# Protein abundance in human neuroblastoma cells grown alone under normoxia (1 to 272 of 3816)

Human neuroblastoma cells were grown by themselves at normal oxygen levels. They serve as the baseline for a study of normoxic and hypoxic neuroblastoma cells grown together, where cells can exchange material through tunneling nanotubes, thin membrane bridges between neighbouring cells. Proteins were measured with isobaric tandem mass tag labelling.

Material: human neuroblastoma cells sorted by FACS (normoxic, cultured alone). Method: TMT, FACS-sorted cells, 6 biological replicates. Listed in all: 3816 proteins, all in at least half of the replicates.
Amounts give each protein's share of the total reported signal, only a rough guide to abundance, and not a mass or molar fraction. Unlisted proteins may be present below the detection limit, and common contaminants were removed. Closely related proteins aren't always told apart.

• HSP90AA1 (Heat shock protein HSP 90-alpha)	0.94%
• ACTG1 (Actin, cytoplasmic 2)	0.91%
• H2BC14/H2BC15/H2BC9/… (Histone H2B type 1-M)	0.85%
• H4C1 (Histone H4)	0.76%
• VIM (Vimentin)	0.76%
• TUBA1A/TUBA1C/TUBA3D/… (Tubulin alpha-1A chain)	0.75%
• EEF2 (Elongation factor 2)	0.65%
• EEF1A1P5/EEF1A1 (Putative elongation factor 1-alpha-like 3)	0.59%
• HSP90AB1 (Heat shock protein HSP 90-beta)	0.51%
• HSPD1 (60 kDa heat shock protein, mitochondrial)	0.49%
• PRKDC (DNA-dependent protein kinase catalytic subunit)	0.47%
• HSPA8 (Heat shock cognate 71 kDa protein)	0.45%
• FASN (Fatty acid synthase)	0.44%
• FLNA (Filamin-A)	0.43%
• H2AC14/H2AC12/H2AC18/… (Histone H2A type 1-J)	0.42%
• LMNA (Prelamin-A/C)	0.42%
• NCL (Nucleolin)	0.41%
• TUBB4B (Tubulin beta-4B chain)	0.41%
• DYNC1H1 (Cytoplasmic dynein 1 heavy chain 1)	0.4%
• SPTAN1 (Spectrin alpha chain, non-erythrocytic 1)	0.39%
• HSPA5 (Endoplasmic reticulum chaperone BiP)	0.38%
• NME2/NME2P1 (Nucleoside diphosphate kinase B)	0.38%
• H3C15/H3C1/H3-4/… (Histone H3.2)	0.37%
• SPTBN1 (Spectrin beta chain, non-erythrocytic 1)	0.36%
• CLTC (Clathrin heavy chain 1)	0.36%
• LRPPRC (Leucine-rich PPR motif-containing protein, mitochondrial)	0.36%
• AHNAK (Neuroblast differentiation-associated protein AHNAK)	0.34%
• HSP90B1 (Endoplasmin)	0.34%
• PARP1 (Poly [ADP-ribose] polymerase 1)	0.33%
• MAP1B (Microtubule-associated protein 1B)	0.33%
• NUMA1 (Nuclear mitotic apparatus protein 1)	0.33%
• HNRNPA1/HNRNPA1L2 (Heterogeneous nuclear ribonucleoprotein A1)	0.32%
• GAPDH (Glyceraldehyde-3-phosphate dehydrogenase)	0.32%, detected in 3 of 6
• LMNB1 (Lamin-B1)	0.31%
• PKM (Pyruvate kinase PKM)	0.31%
• ANXA2/ANXA2P2 (Annexin A2)	0.3%
• MYH9 (Myosin-9)	0.3%
• STIP1 (Stress-induced-phosphoprotein 1)	0.29%
• TPI1 (Triosephosphate isomerase)	0.29%
• ENO1 (Alpha-enolase)	0.28%, detected in 3 of 6
• PDIA4 (Protein disulfide-isomerase A4)	0.27%
• PRPH (Peripherin)	0.27%
• CFL1 (Cofilin-1)	0.26%
• DPYSL2 (Dihydropyrimidinase-related protein 2)	0.26%
• HNRNPU (Heterogeneous nuclear ribonucleoprotein U)	0.26%
• XRCC5 (X-ray repair cross-complementing protein 5)	0.26%
• CCT8 (T-complex protein 1 subunit theta)	0.25%
• CCT5 (T-complex protein 1 subunit epsilon)	0.25%
• PRDX1 (Peroxiredoxin-1)	0.25%
• XRCC6 (X-ray repair cross-complementing protein 6)	0.24%
• HSPA9 (Stress-70 protein, mitochondrial)	0.24%
• P4HB (Protein disulfide-isomerase)	0.24%
• PGK1 (Phosphoglycerate kinase 1)	0.23%
• LDHB (L-lactate dehydrogenase B chain)	0.23%
• NES (Nestin)	0.23%
• PPIA (Peptidyl-prolyl cis-trans isomerase A)	0.23%
• HNRNPM (Heterogeneous nuclear ribonucleoprotein M)	0.23%
• NPM1 (Nucleophosmin)	0.23%
• HNRNPD (Heterogeneous nuclear ribonucleoprotein D0)	0.23%
• PDIA3 (Protein disulfide-isomerase A3)	0.23%
• CCT3 (T-complex protein 1 subunit gamma)	0.22%
• VCP (Transitional endoplasmic reticulum ATPase)	0.22%
• HNRNPC (Heterogeneous nuclear ribonucleoproteins C1/C2)	0.22%
• YWHAZ (14-3-3 protein zeta/delta)	0.22%
• NONO (Non-POU domain-containing octamer-binding protein)	0.22%
• SFPQ (Splicing factor, proline- and glutamine-rich)	0.22%
• CALR (Calreticulin)	0.22%
• DDX5 (Probable ATP-dependent RNA helicase DDX5)	0.22%
• ALDOA (Fructose-bisphosphate aldolase A)	0.21%
• EIF4A1 (Eukaryotic initiation factor 4A-I)	0.21%
• DHX9 (ATP-dependent RNA helicase A)	0.21%
• RPS4X (Small ribosomal subunit protein eS4, X isoform)	0.21%
• H1-2 (Histone H1.2)	0.21%
• CCT2 (T-complex protein 1 subunit beta)	0.2%
• HNRNPK (Heterogeneous nuclear ribonucleoprotein K)	0.2%
• SYNCRIP (Heterogeneous nuclear ribonucleoprotein Q)	0.2%
• ILF3 (Interleukin enhancer-binding factor 3)	0.19%
• EIF3A (Eukaryotic translation initiation factor 3 subunit A)	0.19%
• AHCY (Adenosylhomocysteinase)	0.19%
• CCT6A (T-complex protein 1 subunit zeta)	0.19%
• HNRNPA2B1 (Heterogeneous nuclear ribonucleoproteins A2/B1)	0.19%
• CKB (Creatine kinase B-type)	0.19%
• HSPA4 (Heat shock 70 kDa protein 4)	0.19%
• DDX21 (Nucleolar RNA helicase 2)	0.19%
• SLC25A6 (ADP/ATP translocase 3)	0.19%
• DDX3X/DDX3Y (ATP-dependent RNA helicase DDX3X)	0.19%
• HMGB1/HMGB1P1 (High mobility group protein B1)	0.19%
• EPRS1 (Bifunctional glutamate/proline--tRNA ligase)	0.18%
• ACTA1/ACTC1/ACTG2/… (Actin, alpha skeletal muscle)	0.18%
• RPS3A (Small ribosomal subunit protein eS1)	0.18%
• RPS9 (Small ribosomal subunit protein uS4)	0.18%
• TCP1 (T-complex protein 1 subunit alpha)	0.18%
• TFRC (Transferrin receptor protein 1)	0.18%
• ANXA6 (Annexin A6)	0.18%
• MTHFD1 (C-1-tetrahydrofolate synthase, cytoplasmic)	0.18%
• CALM3/CALM2/CALM1 (Calmodulin-3)	0.18%
• RPS3 (Small ribosomal subunit protein uS3)	0.17%
• SRSF1 (Serine/arginine-rich splicing factor 1)	0.17%
• GDI2 (Rab GDP dissociation inhibitor beta)	0.17%
• YWHAE (14-3-3 protein epsilon)	0.17%
• FSCN1 (Fascin)	0.17%
• EIF4G1 (Eukaryotic translation initiation factor 4 gamma 1)	0.17%
• ATP5F1A (ATP synthase F(1) complex subunit alpha, mitochondrial)	0.17%
• MATR3 (Matrin-3)	0.16%
• RACK1 (Small ribosomal subunit protein RACK1)	0.16%
• HNRNPA3 (Heterogeneous nuclear ribonucleoprotein A3)	0.16%
• MDH2 (Malate dehydrogenase, mitochondrial)	0.16%
• CCT4 (T-complex protein 1 subunit delta)	0.16%
• DDB1 (DNA damage-binding protein 1)	0.16%
• EEF1G (Elongation factor 1-gamma)	0.16%
• UCHL1 (Ubiquitin carboxyl-terminal hydrolase isozyme L1)	0.16%
• TPM4 (Tropomyosin alpha-4 chain)	0.16%
• KPNB1 (Importin subunit beta-1)	0.15%
• PPIB (Peptidyl-prolyl cis-trans isomerase B)	0.15%
• PABPC1/PABPC3 (Polyadenylate-binding protein 1)	0.15%
• CCT7 (T-complex protein 1 subunit eta)	0.15%
• SUPT16H (FACT complex subunit SPT16)	0.15%
• RPL6 (Large ribosomal subunit protein eL6)	0.15%
• HYOU1 (Hypoxia up-regulated protein 1)	0.15%
• TUFM (Elongation factor Tu, mitochondrial)	0.15%
• DPYSL5 (Dihydropyrimidinase-related protein 5)	0.15%
• CSDE1 (Cold shock domain-containing protein E1)	0.15%
• UBA1 (Ubiquitin-like modifier-activating enzyme 1)	0.15%
• TPR (Nucleoprotein TPR)	0.15%
• KHSRP (Far upstream element-binding protein 2)	0.15%
• LMNB2 (Lamin-B2)	0.15%
• PFN1 (Profilin-1)	0.14%
• DHX15 (ATP-dependent RNA helicase DHX15)	0.14%
• SMARCA5 (SWI/SNF-related matrix-associated actin-dependent regulator of chromatin subfamily A member 5)	0.14%
• TKT (Transketolase)	0.14%
• NASP (Nuclear autoantigenic sperm protein)	0.14%
• FUBP1 (Far upstream element-binding protein 1)	0.14%
• CAD (Multifunctional protein CAD)	0.14%
• H1-5 (Histone H1.5)	0.14%
• HNRNPH1 (Heterogeneous nuclear ribonucleoprotein H)	0.14%
• RPS2 (Small ribosomal subunit protein uS5)	0.14%
• HSPE1 (10 kDa heat shock protein, mitochondrial)	0.14%
• RBMX (RNA-binding motif protein, X chromosome)	0.14%
• VDAC1 (Non-selective voltage-gated ion channel VDAC1)	0.14%
• MCM5 (DNA replication licensing factor MCM5)	0.13%
• PRDX6 (Peroxiredoxin-6)	0.13%
• HSPA1A/HSPA1B (Heat shock 70 kDa protein 1A)	0.13%
• GTF2I (General transcription factor II-I)	0.13%
• RPL5 (Large ribosomal subunit protein uL18)	0.13%
• MCM4 (DNA replication licensing factor MCM4)	0.13%
• GANAB (Neutral alpha-glucosidase AB)	0.13%
• HNRNPL (Heterogeneous nuclear ribonucleoprotein L)	0.13%
• ATP1A1 (Sodium/potassium-transporting ATPase subunit alpha-1)	0.13%
• RAN (GTP-binding nuclear protein Ran)	0.13%
• PLEC (Plectin)	0.13%
• FKBP4 (Peptidyl-prolyl cis-trans isomerase FKBP4)	0.13%
• RPL10A (Large ribosomal subunit protein uL1)	0.13%
• CSE1L (Exportin-2)	0.13%
• HADHA (Trifunctional enzyme subunit alpha, mitochondrial)	0.13%
• MCM3 (DNA replication licensing factor MCM3)	0.13%
• NUDC (Nuclear migration protein nudC)	0.13%
• TLN1 (Talin-1)	0.13%
• PRDX2 (Peroxiredoxin-2)	0.13%
• RPS11 (Small ribosomal subunit protein uS17)	0.13%
• PCNA (Proliferating cell nuclear antigen)	0.13%
• SNRNP200 (U5 small nuclear ribonucleoprotein 200 kDa helicase)	0.13%
• PA2G4 (Proliferation-associated protein 2G4)	0.13%
• TOP2A (DNA topoisomerase 2-alpha)	0.13%
• RPL8 (Large ribosomal subunit protein uL2)	0.13%
• VARS1 (Valine--tRNA ligase)	0.12%
• RPS16 (Small ribosomal subunit protein uS9)	0.12%
• SARS1 (Serine--tRNA ligase, cytoplasmic)	0.12%
• HNRNPR (Heterogeneous nuclear ribonucleoprotein R)	0.12%
• ARHGDIA (Rho GDP-dissociation inhibitor 1)	0.12%
• NEFM (Neurofilament medium polypeptide)	0.12%
• SND1 (Staphylococcal nuclease domain-containing protein 1)	0.12%
• RPL23A (Large ribosomal subunit protein uL23)	0.12%
• ATP2A2 (Sarcoplasmic/endoplasmic reticulum calcium ATPase 2)	0.12%
• PAICS (Bifunctional phosphoribosylaminoimidazole carboxylase/phosphoribosylaminoimidazole succinocarboxamide synthetase)	0.12%
• IARS1 (Isoleucine--tRNA ligase, cytoplasmic)	0.12%
• CANX (Calnexin)	0.12%
• SSRP1 (FACT complex subunit SSRP1)	0.12%
• SSB (Lupus La protein)	0.12%
• RPL3 (Large ribosomal subunit protein uL3)	0.12%
• SMC1A (Structural maintenance of chromosomes protein 1A)	0.12%
• RPL26 (Large ribosomal subunit protein uL24)	0.12%
• SF3B3 (Splicing factor 3B subunit 3)	0.12%
• YARS1 (Tyrosine--tRNA ligase, cytoplasmic)	0.11%
• EZR (Ezrin)	0.11%
• ATP5F1B (ATP synthase F(1) complex subunit beta, mitochondrial)	0.11%
• VDAC2 (Non-selective voltage-gated ion channel VDAC2)	0.11%
• DARS1 (Aspartate--tRNA ligase, cytoplasmic)	0.11%
• CAND1 (Cullin-associated NEDD8-dissociated protein 1)	0.11%
• RPL4 (Large ribosomal subunit protein uL4)	0.11%
• ACLY (ATP-citrate synthase)	0.11%, detected in 3 of 6
• IDH2 (Isocitrate dehydrogenase [NADP], mitochondrial)	0.11%
• SF3B1 (Splicing factor 3B subunit 1)	0.11%
• CAPRIN1 (Caprin-1)	0.11%
• MCM2 (DNA replication licensing factor MCM2)	0.11%
• RPL17 (Large ribosomal subunit protein uL22)	0.11%
• RPS8 (Small ribosomal subunit protein eS8)	0.11%
• DDX39B (Spliceosome RNA helicase DDX39B)	0.11%
• PSMD2 (26S proteasome non-ATPase regulatory subunit 2)	0.11%
• PRMT1 (Protein arginine N-methyltransferase 1)	0.11%
• RPS6 (Small ribosomal subunit protein eS6)	0.1%
• PPA1 (Inorganic pyrophosphatase)	0.1%
• HK1 (Hexokinase-1)	0.1%
• SMC3 (Structural maintenance of chromosomes protein 3)	0.1%
• RPSA (Small ribosomal subunit protein uS2)	0.1%
• ILF2 (Interleukin enhancer-binding factor 2)	0.1%
• DDX17 (Probable ATP-dependent RNA helicase DDX17)	0.1%
• HSPH1 (Heat shock protein 105 kDa)	0.1%
• COPB2 (Coatomer subunit beta')	0.1%
• EIF2S3/EIF2S3B (Eukaryotic translation initiation factor 2 subunit 3)	0.1%
• MCM6 (DNA replication licensing factor MCM6)	0.1%
• TMPO (Lamina-associated polypeptide 2, isoform alpha)	0.1%
• ANP32A (Acidic leucine-rich nuclear phosphoprotein 32 family member A)	0.1%
• EIF4B (Eukaryotic translation initiation factor 4B)	0.1%
• SEPTIN9 (Septin-9)	0.1%
• GMPS (GMP synthase [glutamine-hydrolyzing])	0.1%
• HNRNPA0 (Heterogeneous nuclear ribonucleoprotein A0)	0.099%
• EIF3C/EIF3CL (Eukaryotic translation initiation factor 3 subunit C)	0.099%
• SHMT2 (Serine hydroxymethyltransferase, mitochondrial)	0.098%
• FXR1 (RNA-binding protein FXR1)	0.098%
• ACTN4 (Alpha-actinin-4)	0.098%
• CACYBP (Calcyclin-binding protein)	0.098%
• IFI16 (Gamma-interferon-inducible protein 16)	0.098%
• AKR1B1 (Aldo-keto reductase family 1 member B1)	0.097%
• EEF1D (Elongation factor 1-delta)	0.097%
• SF3B2 (Splicing factor 3B subunit 2)	0.097%
• RARS1 (Arginine--tRNA ligase, cytoplasmic)	0.096%
• CTTN (Src substrate cortactin)	0.096%
• RPL7 (Large ribosomal subunit protein uL30)	0.096%
• PGD (6-phosphogluconate dehydrogenase, decarboxylating)	0.096%
• LARS1 (Leucine--tRNA ligase, cytoplasmic)	0.095%
• ATIC (Bifunctional purine biosynthesis protein ATIC)	0.095%
• PRPF8 (Pre-mRNA-processing-splicing factor 8)	0.095%
• CALU (Calumenin)	0.095%
• TPM3 (Tropomyosin alpha-3 chain)	0.095%
• CHD4 (Chromodomain-helicase-DNA-binding protein 4)	0.095%
• THRAP3 (Thyroid hormone receptor-associated protein 3)	0.094%
• PCBP1 (Poly(rC)-binding protein 1)	0.094%
• NAA15 (N-alpha-acetyltransferase 15, NatA auxiliary subunit)	0.094%
• XPO1 (Exportin-1)	0.094%
• PHB1 (Prohibitin 1)	0.093%
• PHB2 (Prohibitin-2)	0.093%
• MCM7 (DNA replication licensing factor MCM7)	0.092%
• SERBP1 (SERPINE1 mRNA-binding protein 1)	0.092%
• SAFB (Scaffold attachment factor B1)	0.092%
• LUC7L2/FMC1 (Putative RNA-binding protein Luc7-like 2)	0.092%
• IMMT (MICOS complex subunit MIC60)	0.091%
• TARS1 (Threonine--tRNA ligase 1, cytoplasmic)	0.091%
• COPA (Coatomer subunit alpha)	0.091%
• RPS13 (Small ribosomal subunit protein uS15)	0.091%
• ADAR (Double-stranded RNA-specific adenosine deaminase)	0.091%
• HMGB2 (High mobility group protein B2)	0.09%
• RCC2 (Protein RCC2)	0.09%
• RPN1 (Dolichyl-diphosphooligosaccharide--protein glycosyltransferase subunit 1)	0.089%
• PGAM1 (Phosphoglycerate mutase 1)	0.089%
• YWHAQ (14-3-3 protein theta)	0.089%
• SF3A1 (Splicing factor 3A subunit 1)	0.089%
• MARCKS (Myristoylated alanine-rich C-kinase substrate)	0.089%
• STMN2 (Stathmin-2)	0.088%
• AARS1 (Alanine--tRNA ligase, cytoplasmic)	0.088%
• KARS1 (Lysine--tRNA ligase)	0.087%
• DPYSL3 (Dihydropyrimidinase-related protein 3)	0.087%
• KIF5B (Kinesin-1 heavy chain)	0.086%
• RPL10 (Large ribosomal subunit protein uL16)	0.086%
• GSTP1 (Glutathione S-transferase P)	0.086%
• PTGES3 (Prostaglandin E synthase 3)	0.086%
• RANBP2 (E3 SUMO-protein ligase RanBP2)	0.086%
• RPS25 (Small ribosomal subunit protein eS25)	0.085%
• RPS12 (Small ribosomal subunit protein eS12)	0.085%
• MDH1 (Malate dehydrogenase, cytoplasmic)	0.085%
• APEX1 (DNA repair nuclease/redox regulator APEX1)	0.085%
• PRKCSH (Glucosidase 2 subunit beta)	0.085%
• SRSF6 (Serine/arginine-rich splicing factor 6)	0.085%

The most abundant proteins are mostly chaperones such as HSP90 and HSC70, cytoskeletal proteins (actin, tubulin, vimentin, filamin) and histones, which is typical of proliferating cultured cells. Neuronal and neural-crest proteins such as peripherin, MAP1B and DPYSL2 rank fairly high, and synapsin-2 is detected at lower levels, in keeping with the neuroblastoma origin of the cells. Values are each protein's share of the total measured protein intensity, not absolute amounts.